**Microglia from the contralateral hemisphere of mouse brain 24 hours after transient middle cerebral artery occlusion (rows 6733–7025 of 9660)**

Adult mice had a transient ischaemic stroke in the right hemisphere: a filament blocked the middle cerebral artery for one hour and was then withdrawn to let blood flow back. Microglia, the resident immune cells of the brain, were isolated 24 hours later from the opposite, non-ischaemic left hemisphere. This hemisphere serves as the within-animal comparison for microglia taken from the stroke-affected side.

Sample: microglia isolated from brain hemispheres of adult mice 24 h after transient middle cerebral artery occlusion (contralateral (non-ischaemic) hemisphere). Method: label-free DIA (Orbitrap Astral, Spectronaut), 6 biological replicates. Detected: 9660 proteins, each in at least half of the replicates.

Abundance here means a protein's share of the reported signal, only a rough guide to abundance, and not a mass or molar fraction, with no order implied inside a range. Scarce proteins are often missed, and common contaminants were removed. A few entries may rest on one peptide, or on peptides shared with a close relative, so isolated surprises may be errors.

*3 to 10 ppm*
- Abcb9
- Abitram
- Adar
- Adipoq
- Afg2a
- Akr1c13
- Alg3
- Amfr
- Ankmy2
- Ap3m2
- Aph1a
- Aplp2
- Apoa2
- Arl14ep
- Arl5a
- Arrdc1
- B3galt6
- Bap1
- Bltp3b
- Bmpr2
- Bod1
- Brix1
- Brpf1
- Bud13
- C1galt1c1
- C1ql2
- C2cd2l
- Calcrl
- Capn5
- Casp4
- Castor2
- Catspere
- Cc2d1a
- Ccdc86
- Ccr5
- Cd300a
- Cdc42bpg
- Cdk13
- Cdk17
- Cdk2
- Cdkn1c
- Cebpg
- Cep97
- Cfap126
- Cfap418
- Chi3l1
- Clca1
- Cltrn
- Cmss1
- Cmtm3
- Col15a1
- Crbn
- Crtac1
- Csf1
- Csf3r
- Cspg4
- Ctcfl
- Cyp27a1
- Dcun1d4
- Ddx20
- Dennd1a
- Dffb
- Dgkz
- Dipk2a
- Dlgap2
- Dnah5
- Dnmbp
- Dolpp1
- Dph7
- Dpt
- Dpy19l3
- Dsg3
- Dus4l
- Dusp28
- Dxo
- Edem2
- Edem3
- Eeig2
- Efr3a
- Egr1
- Ell
- Elovl5
- Ercc3
- Etfbkmt
- Ezh2
- F8a1
- Fabp4
- Fam20b
- Fam234b
- Fbln1
- Fbxl4
- Fbxo6
- Fer
- Fxyd6
- Gale
- Gcc1
- Gcnt1
- Gdpgp1
- Gemin2
- Gle1
- Gna12
- Gnpnat1
- Gpcpd1
- Gpr158
- Gpx8
- Grm1
- Gtf2h4
- Gtf2h5
- Gtf3c6
- Gtpbp10
- H2-DMb1
- Hace1
- Hax1
- Herc6
- Hmg20b
- Hopx
- Hsf1
- Ica1
- Icmt
- Igfbp7
- Ipo13
- Irgq
- Jade2
- Jmjd8
- Kat2a
- Kif13a
- Kif1a
- Kin
- Lair1
- Lgi3
- Lin9
- Llgl2
- Lpin1
- Lrif1
- Lrrk1
- Lsm1
- Lztr1
- Lzts2
- Maf1
- Map4k3
- Matk
- Mbd1
- Med14
- Med23
- Mitd1
- Mob3c
- Mon1a
- Morc2a
- Mov10
- Mpnd
- Mpv17
- Mrpl27
- Mrpl42
- Mrpl55
- Mrps5
- Mtif2
- Mtif3
- Mtnap1
- Mtrfr
- Mtss1
- Mtss2
- Mvd
- Mvk
- Naa38
- Naa80
- Nat10
- Nbl1
- Nbn
- Ndufa4l2
- Nectin4
- Nfkbib
- Noc4l
- Nol6
- Nop9
- Npr1
- Nprl3
- Nrxn2
- Ntaq1
- Nudt19
- Nudt6
- Oscp1
- Oxnad1
- Padi4
- Paxip1
- Pet100
- Phc3
- Phrf1
- Phyh
- Pigx
- Pja1
- Plekhb2
- Plekhm3
- Plin2
- Plxna4
- Pnisr
- Pnpla8
- Poglut2
- Polr3e
- Ppm1e
- Ppp1r13b
- Prdm10
- Prkacb
- Prkag2
- Prl
- Prpf38a
- Psd3
- Psd4
- Pstpip1
- Ptprd
- Q8BGC1 UPF0489 protein C5orf22 homolog
- Q8R3C1 Uncharacterized protein C2orf42 homolog
- Q9CRW3 UPF0538 protein C2orf76 homolog
- Rab3b
- Rb1cc1
- Rbis
- Rbm34
- Reln
- Retreg1
- Rffl
- Rfxap
- Rhod
- Rlbp1
- Rpgrip1l
- Rpusd2
- Rrm1
- Rsph1
- Rubcn
- Scfd2
- Sez6l2
- Sfmbt1
- Sh3bp5
- Sh3bp5l
- Sh3pxd2a
- Sh3rf1
- Sharpin
- Sigirr
- Sike1
- Slc25a30
- Slc25a40
- Slc25a46
- Slc2a12
- Slc30a2
- Slc32a1
- Slc44a1
- Slc8b1
- Slfn5
- Smtn
- Snx13
- Snx33
- Sp4
- Spice1
- Spock1
- Sspo
- Syt2
- Taf2
- Taf4b
- Taok2
- Tbc1d10b
- Tceanc2
- Tcp11l1
- Tfdp2
- Tgs1
- Them6
- Tlnrd1
- Tm2d1
- Tmem106a
- Tmem177
- Tmem242
- Tmem94
- Tnfaip8l1
- Trpm4
- Ttc12
- Ubap1
- Urb1
- Usp20
- Utp15
- Vav2
- Vgf
- Wdr19
- Wdr73
- Wdr83
- Wipi2
- Xiap
- Xxylt1
- Yipf1
- Zbtb1
- Zbtb11
- Zbtb4
- Zc3h6
- Zhx3
- Znf703
- Zscan21
- Zyg11b